## NP_001280244.1, mannose-1-phosphate guanyltransferase beta in Gallus gallus

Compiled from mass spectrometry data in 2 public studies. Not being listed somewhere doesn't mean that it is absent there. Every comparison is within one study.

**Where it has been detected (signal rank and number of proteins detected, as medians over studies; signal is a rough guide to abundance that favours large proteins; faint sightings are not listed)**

  DF-1 cells (Gallus gallus with Infectious bursal disease virus) — rank 570 of 2900 (1 study)
  DF-1 cells — rank 770 of 2800 (1 study)
  upper beak epithelium — rank 860 of 1500 (1 study)
  egg tooth — rank 870 of 1400 (1 study)